Protein CHLORORESPIRATORY REDUCTION 7, chloroplastic (CRR7), Arabidopsis thaliana

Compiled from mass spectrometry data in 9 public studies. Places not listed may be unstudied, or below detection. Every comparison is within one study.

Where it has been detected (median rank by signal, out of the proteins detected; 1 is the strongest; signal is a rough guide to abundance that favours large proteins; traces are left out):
- leaf  #1900 of 3700 (1 study)
- shoot  #2600 of 5200 (2 studies, 2000 to 3200)
- whole plant  #3000 of 6500 (3 studies, 2600 to 3600)
- seedling  #2800 of 5500 (2 studies, 2300 to 3400)

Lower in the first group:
- gun1-101 clpc1 double mutant (20 days) vs wild type (11 days), in seedlings of Arabidopsis thaliana Col-0: 30× (n=3)
- nitrogen starvation vs control with nitrogen, in Arabidopsis thaliana Col-0 plants: 3.2× (n=4)
- nitrogen starvation vs control with nitrogen, in atg5 knockout, in Arabidopsis thaliana plants: 2.9× (n=4)
- nitrogen starvation vs control with nitrogen, in atg8 nine-gene mutant, in Arabidopsis thaliana plants: 3.3× (n=4)